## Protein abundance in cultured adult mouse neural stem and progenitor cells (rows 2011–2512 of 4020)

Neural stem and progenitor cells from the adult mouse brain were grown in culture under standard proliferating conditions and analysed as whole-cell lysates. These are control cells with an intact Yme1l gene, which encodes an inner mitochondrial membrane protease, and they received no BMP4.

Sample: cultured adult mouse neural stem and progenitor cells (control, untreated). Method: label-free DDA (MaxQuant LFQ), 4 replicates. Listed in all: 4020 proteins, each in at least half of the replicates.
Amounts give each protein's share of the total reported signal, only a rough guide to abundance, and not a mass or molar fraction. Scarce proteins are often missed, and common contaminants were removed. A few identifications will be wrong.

Symbol	Accession	Share (ppm)	Seen in
Mavs	Q8VCF0	42	4/4
Hdhd3	Q9CYW4	42	4/4
Igbp1	Q61249	42	4/4
Mecp2	Q9Z2D6	42	4/4
Osbpl8	B9EJ86	42	4/4
Xrcc6	P23475	42	4/4
Slc25a1	Q8JZU2	42	4/4
Cdh13	Q9WTR5	42	4/4
Hmgn5	Q9JL35	42	4/4
Acss1	Q99NB1	42	4/4
Tbl3	Q8C4J7	42	4/4
Poglut2	Q9JHP7	42	4/4
Gpx4	O70325	41	4/4
Aqr	Q8CFQ3	41	4/4
Lamtor2	Q9JHS3	41	4/4
Eif2b2	Q99LD9	41	4/4
Stau1	Q9Z108	41	4/4
Sh3bgrl3	Q91VW3	41	4/4
Clasp1	Q80TV8	41	4/4
Snx9	Q91VH2	41	4/4
Selenoh	Q3UQA7	41	4/4
Dpysl5	Q9EQF6	41	4/4
Rpl22l1	Q9D7S7	41	4/4
Camk2g	Q923T9	41	4/4
Rab8a	P55258	41	4/4
Kif3b	Q61771	41	4/4
Tmem11	Q8BK08	41	4/4
Ggh	Q9Z0L8	41	4/4
Usp10	P52479	41	4/4
Preb	Q9WUQ2	41	4/4
RtcA	Q9D7H3	41	4/4
Nsd2	Q8BVE8	40	4/4
Galnt1	O08912	40	4/4
Spg7	Q3ULF4	40	3/4
Hscb	Q8K3A0	40	4/4
Brk1	Q91VR8	40	4/4
Lancl1	O89112	40	4/4
Ndufa3	Q9CQ91	40	4/4
Pex14	Q9R0A0	40	4/4
Golga5	Q9QYE6	40	4/4
L3hypdh	Q9CXA2	40	4/4
Golga3	P55937	40	4/4
Pafah1b3	Q61205	40	4/4
Aaas	P58742	40	4/4
Abhd6	Q8R2Y0	40	4/4
Sms	P97355	40	4/4
Grcc10	O35127	40	4/4
Phc2	Q9QWH1	40	4/4
Slc7a1	Q09143	40	4/4
Mrpl47	Q8K2Y7	40	4/4
Pnkp	Q9JLV6	40	4/4
Aacs	Q9D2R0	40	4/4
Grhpr	Q91Z53	40	4/4
Mrps26	Q80ZS3	39	4/4
Elac2	Q80Y81	39	4/4
Txlna	Q6PAM1	39	4/4
Uaca	Q8CGB3	39	4/4
Pals2	Q9JLB0	39	4/4
Mcu	Q3UMR5	39	4/4
Arfgap1	Q9EPJ9	39	4/4
Lypla1	P97823	39	4/4
Mmgt1	Q8K273	39	4/4
Ncor2	Q9WU42	39	4/4
Fyn	P39688	39	4/4
Mtcl2	E1U8D0	39	4/4
Chchd6	Q91VN4	39	4/4
Tln2	Q71LX4	39	4/4
Atp6v1f	Q9D1K2	39	4/4
Hspa13	Q8BM72	39	4/4
Dag1	Q62165	39	4/4
Cap2	Q9CYT6	39	4/4
Amph	Q7TQF7	39	4/4
Fahd2a	Q3TC72	39	4/4
Prc1	Q99K43	39	4/4
Elp3	Q9CZX0	38	4/4
Magt1	Q9CQY5	38	4/4
Hagh	Q99KB8	38	4/4
Comt	O88587	38	4/4
Sqstm1	Q64337	38	4/4
Ndc1	Q8VCB1	38	4/4
Wdr3	Q8BHB4	38	4/4
Dynll2	Q9D0M5	38	4/4
Cab39	Q06138	38	4/4
Cdc42bpb	Q7TT50	38	4/4
Ube4b	Q9ES00	38	4/4
Rimoc1	Q8BR90	38	4/4
Xrcc1	Q60596	38	4/4
Sf3b4	Q8QZY9	38	4/4
Taok1	Q5F2E8	38	4/4
Ank3	G5E8K5	38	4/4
Nup54	Q8BTS4	38	4/4
Gusb	P12265	38	4/4
Dnph1	Q80VJ3	38	4/4
Ndufb7	Q9CR61	38	4/4
Mtfr1l	Q9CWE0	38	4/4
Dhx30	Q99PU8	38	4/4
Akr1b8	P45377	38	4/4
Papola	Q61183	37	4/4
Ints4	Q8CIM8	37	4/4
Mrpl2	Q9D773	37	4/4
Nudt3	Q9JI46	37	4/4
Erap1	Q9EQH2	37	4/4
Rap2c	Q8BU31	37	4/4
Stx7	O70439	37	4/4
Cadm4	Q8R464	37	4/4
Nisch	Q80TM9	37	4/4
Olfm2	Q8BM13	37	4/4
Mrpl46	Q9EQI8	37	4/4
Mrpl24	Q9CQ06	37	4/4
Rab9a	Q9R0M6	37	4/4
Ddx50	Q99MJ9	37	4/4
Tomm22	Q9CPQ3	37	4/4
Polr2d	Q9D7M8	37	4/4
Tmx3	Q8BXZ1	37	4/4
Grm5	Q3UVX5	37	4/4
Phyhipl	Q8BGT8	37	4/4
Yars2	Q8BYL4	37	4/4
Gnb4	P29387	37	4/4
Zbtb20	Q8K0L9	37	4/4
Ttn	A2ASS6	37	4/4
Rbm12	Q8R4X3	37	4/4
Paip1	Q8VE62	37	4/4
Rbm4	Q8C7Q4	36	4/4
Yme1l1	O88967	36	4/4
Abi1	Q8CBW3	36	4/4
S100a11	P50543	36	4/4
Naga	Q9QWR8	36	4/4
Phf2	Q9WTU0	36	4/4
Tnik	P83510	36	4/4
Ezr	P26040	36	4/4
Thoc3	Q8VE80	36	4/4
Atxn2	O70305	36	4/4
Cks1b	P61025	36	4/4
Lrig1	P70193	36	4/4
Wiz	O88286	36	4/4
Pou3f3	P31361	36	4/4
Ctcf	Q61164	36	4/4
Kdsr	Q6GV12	36	4/4
Pex19	Q8VCI5	36	4/4
Hspa2	P17156	36	4/4
Ehmt1	Q5DW34	36	4/4
Chmp5	Q9D7S9	36	4/4
Mrpl1	Q99N96	36	4/4
Rfc1	P35601	36	4/4
Hsd17b8	P50171	36	4/4
Gyg1	Q9R062	36	4/4
Tia1	P52912	36	4/4
Dynlt1	P51807	36	4/4
Znrd2	P56873	36	4/4
Arid2	E9Q7E2	35	4/4
Stk3	Q9JI10	35	4/4
Ptpn1	P35821	35	4/4
Pgap1	Q3UUQ7	35	4/4
Asf1a	Q9CQE6	35	3/4
Grwd1	Q810D6	35	4/4
Acad11	Q80XL6	35	4/4
Rap2b	P61226	35	4/4
Tollip	Q9QZ06	35	4/4
Mrpl23	O35972	35	4/4
Septin5	Q9Z2Q6	35	4/4
Lsm5	P62322	35	4/4
Rap1b	Q99JI6	35	4/4
Slc39a7	Q31125	35	4/4
Clpb	Q60649	35	4/4
Cmc1	Q9CPZ8	35	4/4
Rheb	Q921J2	35	4/4
Csk	P41241	35	4/4
Tom1	O88746	35	4/4
Nup85	Q8R480	35	4/4
Unc119b	Q8C4B4	35	4/4
Washc2	Q6PGL7	35	4/4
Eif1b	Q9CXU9	35	4/4
Dido1	Q8C9B9	35	4/4
Slc6a1	P31648	35	4/4
Mrps15	Q9DC71	35	4/4
Pitpnb	P53811	35	4/4
Smndc1	Q8BGT7	35	4/4
Mrpl27	Q99N92	35	4/4
Strn3	Q9ERG2	35	4/4
Safb2	Q80YR5	35	4/4
Utp4	Q8R2N2	35	4/4
Gas7	Q60780	34	4/4
Agfg1	Q8K2K6	34	4/4
Cep170	Q6A065	34	4/4
Rps6ka3	P18654	34	4/4
Me2	Q99KE1	34	4/4
Mrto4	Q9D0I8	34	4/4
Mgst1	Q91VS7	34	4/4
Nup58	Q8R332	34	4/4
Lyar	Q08288	34	4/4
Tmed2	Q9R0Q3	34	4/4
Mrpl50	Q8VDT9	34	4/4
Pgm2	Q7TSV4	34	4/4
Nt5c3b	Q3UFY7	34	4/4
S100b	P50114	34	4/4
Thoc1	Q8R3N6	34	4/4
Phip	Q8VDD9	34	4/4
Exosc4	Q921I9	34	4/4
Mrpl41	Q9CQN7	34	4/4
Nfu1	Q9QZ23	34	4/4
Cttnbp2nl	Q99LJ0	34	4/4
Ttyh3	Q6P5F7	34	4/4
Reep5	Q60870	34	4/4
Mrpl21	Q9D1N9	34	4/4
Tpd52	Q62393	34	4/4
Cops7a	Q9CZ04	34	4/4
Atp6v1c1	Q9Z1G3	34	4/4
Gclm	O09172	34	4/4
Gdpd1	Q9CRY7	33	4/4
Gclc	P97494	33	4/4
Lyn	P25911	33	4/4
Arl8b	Q9CQW2	33	3/4
Hspa4l	P48722	33	4/4
Npm3	Q9CPP0	33	4/4
Armc10	Q9D0L7	33	4/4
Pelp1	Q9DBD5	33	4/4
Maged1	Q9QYH6	33	4/4
Plat	P11214	33	4/4
Ddi2	A2ADY9	33	4/4
Nampt	Q99KQ4	33	4/4
Plpp3	Q99JY8	33	4/4
Czib	Q8BHG2	33	4/4
Exosc7	Q9D0M0	33	4/4
Cggbp1	Q8BHG9	33	4/4
Cwc27	Q3TKY6	33	3/4
Man2a2	Q8BRK9	33	4/4
Prpsap1	Q9D0M1	33	4/4
Isca2	Q9DCB8	33	4/4
Rbm22	Q8BHS3	33	4/4
Clybl	Q8R4N0	33	4/4
Trappc3	O55013	33	4/4
Atp1b3	P97370	33	3/4
Pttg1ip	Q8R143	33	4/4
Agpat5	Q9D1E8	33	4/4
Cmc2	Q8K199	33	4/4
Mrps2	Q924T2	33	4/4
Ndufb11	O09111	33	4/4
Ints1	Q6P4S8	33	4/4
Mrps31	Q61733	33	4/4
Srpra	Q9DBG7	32	4/4
Prkaa1	Q5EG47	32	4/4
Fto	Q8BGW1	32	4/4
Erlec1	Q8VEH8	32	4/4
Map7d1	A2AJI0	32	4/4
Dhx29	Q6PGC1	32	4/4
Hddc2	Q3SXD3	32	4/4
Vat1	Q62465	32	4/4
Vav3	Q9R0C8	32	4/4
Mrpl9	Q99N94	32	4/4
Dhrs13	Q5SS80	32	4/4
Ythdf1	P59326	32	4/4
Gfus	P23591	32	4/4
Tomm20	Q9DCC8	32	4/4
Smap1	Q91VZ6	32	4/4
Epb41	P48193	32	4/4
Poglut1	Q8BYB9	32	4/4
Vps26a	P40336	32	4/4
Afg3l1	Q920A7	32	4/4
Gcat	O88986	32	4/4
Zyx	Q62523	32	4/4
Thumpd1	Q99J36	32	4/4
Ncbp2	Q9CQ49	32	4/4
Olig2	Q9EQW6	32	4/4
Glrx	Q9QUH0	32	4/4
Irgm1	Q60766	32	4/4
Hdgfl3	Q9JMG7	32	4/4
Slk	O54988	32	4/4
Wbp2	P97765	32	4/4
Ndufs7	Q9DC70	31	4/4
Sulf2	Q8CFG0	31	4/4
Tubg1/Tubg2	P83887	31	4/4
Tsr1	Q5SWD9	31	4/4
Tm7sf3	Q9CRG1	31	4/4
Gstz1	Q9WVL0	31	4/4
Nudt11/Nudt10	P0C028	31	4/4
Lpin1	Q91ZP3	31	4/4
Cdkn2aip	Q8BI72	31	4/4
Paf1	Q8K2T8	31	4/4
Nenf	Q9CQ45	31	4/4
Ppp4r2	Q0VGB7	31	4/4
Ftsj3	Q9DBE9	31	4/4
Kbtbd11	Q8BNW9	31	4/4
Ndufs4	Q9CXZ1	31	4/4
Ufc1	Q9CR09	31	4/4
Lsm6	P62313	31	3/4
Coa7	Q921H9	31	4/4
Rrp12	Q6P5B0	31	4/4
Rab8b	P61028	31	4/4
Acy1	Q99JW2	31	4/4
Tomm5	B1AXP6	31	4/4
Utp15	Q8C7V3	31	4/4
Thoc5	Q8BKT7	31	4/4
Larp1	Q6ZQ58	31	4/4
Rnf20	Q5DTM8	31	4/4
Chid1	Q922Q9	31	4/4
Washc5	Q8C2E7	31	4/4
Cdk5	P49615	31	4/4
Polr2h	Q923G2	31	4/4
Gnpda1	O88958	31	4/4
Dennd4c	A6H8H2	30	4/4
Cyp51a1	Q8K0C4	30	4/4
Cand2	Q6ZQ73	30	4/4
Ap3m1	Q9JKC8	30	4/4
Edf1	Q9JMG1	30	4/4
Tpmt	O55060	30	4/4
Ppwd1	Q8CEC6	30	4/4
Xrcc5	P27641	30	4/4
Xab2	Q9DCD2	30	4/4
Ddx41	Q91VN6	30	4/4
Pola1	P33609	30	4/4
Crtap	Q9CYD3	30	4/4
Polr2i	P60898	30	4/4
Exosc5	Q9CRA8	30	4/4
Hsbp1	Q9CQZ1	30	4/4
Emc10	Q3TAS6	30	4/4
Cbfb	Q08024	30	4/4
Stk24	Q99KH8	30	4/4
Cux1	P53564	30	4/4
Mrpl53	Q9D1H8	30	4/4
Dctn3	Q9Z0Y1	30	4/4
Vps4b	P46467	30	4/4
Baiap2	Q8BKX1	30	4/4
Msto1	Q2YDW2	30	4/4
Mrps28	Q9CY16	30	4/4
Cox7a2	P48771	30	3/4
Dnttip2	Q8R2M2	30	4/4
Pls3	Q99K51	30	4/4
Gcdh	Q60759	30	4/4
Csrp1	P97315	30	4/4
Tst	P52196	30	4/4
Eps15l1	Q60902	29	4/4
Arl6ip1	Q9JKW0	29	4/4
Mcmbp	Q8R3C0	29	4/4
Ubxn4	Q8VCH8	29	4/4
Rhot2	Q8JZN7	29	4/4
Arnt2	Q61324	29	4/4
Ppih	Q9D868	29	4/4
Tpx2	A2APB8	29	4/4
Rbm7	Q9CQT2	29	4/4
Yif1b	Q9CX30	29	4/4
Ntn1	O09118	29	4/4
Coro7	Q9D2V7	29	4/4
Kif4	P33174	29	4/4
Oxa1l	Q8BGA9	29	4/4
Uba52	P62984	29	4/4
Syap1	Q9D5V6	29	4/4
Necap2	Q9D1J1	29	4/4
Pum3	Q8BKS9	29	4/4
Atp5mj	P56379	29	4/4
Jakmip3	Q5DTN8	29	4/4
Spcs3	Q6ZWQ7	29	4/4
Cntfr	O88507	29	4/4
Snrpb2	Q9CQI7	29	4/4
Eri1	Q7TMF2	28	4/4
Ints9	Q8K114	28	4/4
Ndufv3	Q8BK30	28	4/4
Nat10	Q8K224	28	4/4
Sumf2	Q8BPG6	28	4/4
Vcpip1	Q8CDG3	28	4/4
Ctc1	Q5SUQ9	28	4/4
Anapc5	Q8BTZ4	28	4/4
Mrps11	Q9DCA2	28	4/4
Arpin	Q9D0A3	28	4/4
Mcts1	Q9DB27	28	4/4
Wdr75	Q3U821	28	4/4
Ece1	Q4PZA2	28	4/4
Sord	Q64442	28	4/4
Gid8	Q9D7M1	28	4/4
Srpk2	O54781	28	4/4
Glmp	Q9JHJ3	28	4/4
Utp18	Q5SSI6	28	4/4
Blvra	Q9CY64	28	4/4
Dchs1	E9PVD3	28	4/4
Zcchc24	B2RVL6	28	4/4
Chordc1	Q9D1P4	28	4/4
Gtf3c2	Q8BL74	28	4/4
Grsf1	Q8C5Q4	28	4/4
Sar1b	Q9CQC9	28	4/4
Rbmx	Q9WV02	28	4/4
Gmppb	Q8BTZ7	27	4/4
Akt2	Q60823	27	4/4
Erbin	Q80TH2	27	4/4
Syt11	Q9R0N3	27	4/4
Tbl1xr1	Q8BHJ5	27	4/4
Htra2	Q9JIY5	27	4/4
Nt5c	Q9JM14	27	4/4
Irf2bp1	Q8R3Y8	27	4/4
Hprt1	P00493	27	4/4
Acp2	P24638	27	4/4
Ppp3r1	Q63810	27	4/4
Armc1	Q9D7A8	27	4/4
Bckdk	O55028	27	4/4
Ccdc12	Q8R344	27	4/4
Eif4g3	Q80XI3	27	4/4
Pum2	Q80U58	27	4/4
Acot11	Q8VHQ9	27	4/4
Kpna6	O35345	27	4/4
Pald1	P70261	27	4/4
Ndufb3	Q9CQZ6	27	4/4
Zmym4	A2A791	27	4/4
Tmed3	Q78IS1	27	4/4
Eps15	P42567	27	4/4
P2rx7	Q9Z1M0	27	4/4
Washc4	Q3UMB9	27	4/4
Sirt2	Q8VDQ8	27	4/4
Eif4a2	P10630	27	4/4
Thoc7	Q7TMY4	27	4/4
H2ac21	Q64522	27	4/4
Ilvbl	Q8BU33	27	4/4
Rad23a	P54726	27	4/4
Fam98a	Q3TJZ6	27	4/4
Vps45	P97390	27	4/4
Spats2	Q8K1N4	27	4/4
Tmem263	Q9DAM7	27	4/4
Epm2aip1	Q8VEH5	27	4/4
Mrpl4	Q9DCU6	27	4/4
Mpi	Q924M7	27	4/4
Xpo7	Q9EPK7	27	4/4
Rrp9	Q91WM3	27	4/4
Hmbs	P22907	27	4/4
Srbd1	Q497V5	27	4/4
Gsto1	O09131	27	4/4
Elovl5	Q8BHI7	27	4/4
Palm	Q9Z0P4	26	4/4
Gnl1	P36916	26	4/4
Pold2	O35654	26	4/4
Hexim1	Q8R409	26	4/4
LRWD1	Q8BUI3	26	4/4
Ntrk2	P15209	26	3/4
Hbs1l	Q69ZS7	26	4/4
Tnpo3	Q6P2B1	26	4/4
Nudcd3	Q8R1N4	26	4/4
Rpe	Q8VEE0	26	3/4
Tmem165	P52875	26	4/4
Cplx2	P84086	26	4/4
Sel1l	Q9Z2G6	26	4/4
Fam3c	Q91VU0	26	4/4
Tmem33	Q9CR67	26	4/4
Ube2o	Q6ZPJ3	26	4/4
Mrpl30	Q9D7N6	26	4/4
Ube4a	E9Q735	26	4/4
Palld	Q9ET54	26	4/4
B2m	P01887	26	4/4
Pus7	Q91VU7	26	4/4
Pip4p2	Q9CZX7	26	4/4
Srp19	Q9D7A6	26	4/4
Creb1	Q01147	26	3/4
Cd44	P15379	26	4/4
Dpp7	Q9ET22	26	4/4
Kdm3b	Q6ZPY7	26	4/4
Tmx4	Q8C0L0	26	4/4
Aspscr1	Q8VBT9	25	4/4
Stom	P54116	25	4/4
Dhodh	O35435	25	4/4
Ubxn6	Q99PL6	25	4/4
Tbcb	Q9D1E6	25	4/4
Nudt2	P56380	25	4/4
Ckm	P07310	25	4/4
Hsd17b11	Q9EQ06	25	4/4
Bysl	O54825	25	4/4
Exosc6	Q8BTW3	25	4/4
Uba5	Q8VE47	25	4/4
Ephb2	P54763	25	4/4
Mrpl14	Q9D1I6	25	4/4
Grb2	Q60631	25	4/4
Wasf2	Q8BH43	25	4/4
Vac14	Q80WQ2	25	4/4
Pkn2	Q8BWW9	25	4/4
Gstk1	Q9DCM2	25	4/4
Pcm1	Q9R0L6	25	4/4
Nop16	Q9CPT5	25	4/4
Diablo	Q9JIQ3	25	4/4
Bacc1	Q9DCT6	25	4/4
Plgrkt	Q9D3P8	25	4/4
Sars2	Q9JJL8	25	4/4
Cmas	Q99KK2	25	4/4
Dcaf7	P61963	25	4/4
Gpm6b	P35803	25	4/4
Iws1	Q8C1D8	25	4/4
Cnot2	Q8C5L3	25	4/4
Dusp3	Q9D7X3	24	4/4
Cox7a2l	Q61387	24	4/4
Exosc2	Q8VBV3	24	4/4
Mrpl49	Q9CQ40	24	4/4
Stx5	Q8K1E0	24	4/4
Kifbp	Q6ZPU9	24	4/4
Ubxn7	Q6P5G6	24	4/4
Golm2	Q6P2L7	24	3/4
Ppp1r10	Q80W00	24	4/4
Vamp4	O70480	24	4/4
Rragc	Q99K70	24	4/4
Ddx56	Q9D0R4	24	4/4
Ufd1	P70362	24	4/4
Zw10	O54692	24	4/4
Afap1l2	Q5DTU0	24	4/4
Snap23	O09044	24	4/4
Brd3	Q8K2F0	24	4/4
Prkacb	P68181	24	4/4
Cnot3	Q8K0V4	24	4/4
Acad10	Q8K370	24	4/4
Dnaja4	Q9JMC3	24	3/4
Senp3	Q9EP97	24	4/4